## fkbp11, peptidylprolyl isomerase in Danio rerio

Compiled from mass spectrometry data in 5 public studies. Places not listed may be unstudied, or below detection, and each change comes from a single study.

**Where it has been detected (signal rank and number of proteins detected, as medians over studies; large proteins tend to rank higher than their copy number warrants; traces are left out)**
liver [rank 270 of 3000 (2 studies, 95 to 450)]
larval trunk [rank 870 of 5700 (1 study)]
testis [rank 650 of 1100 (1 study)]
embryo [rank 1200 of 3800 (1 study)]
PAC2 cells [rank 3400 of 6400 (1 study)]

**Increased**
zebrafish PAC2 embryonic cell line cultured cells; day 28 (late stationary phase) vs day 4 (early exponential phase): 1.6-fold (n=3)